# RH61753p, MICOS complex subunit MIC10 in Drosophila melanogaster

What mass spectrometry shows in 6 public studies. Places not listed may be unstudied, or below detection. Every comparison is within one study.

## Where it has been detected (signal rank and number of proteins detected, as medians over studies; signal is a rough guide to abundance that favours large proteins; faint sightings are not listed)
• larva [#260 of 5000 (1 study)]
• whole body [#350 of 4300 (2 studies, 290 to 410)]
• head [#580 of 5100 (2 studies, 440 to 720)]
• flight muscle [#510 of 2200 (1 study)]
• prepupa [#1900 of 6900 (1 study)]

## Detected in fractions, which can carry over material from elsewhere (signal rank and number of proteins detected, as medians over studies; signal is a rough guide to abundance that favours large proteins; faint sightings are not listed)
• Kc167 cells, nucleus [#470 of 3600 (1 study)]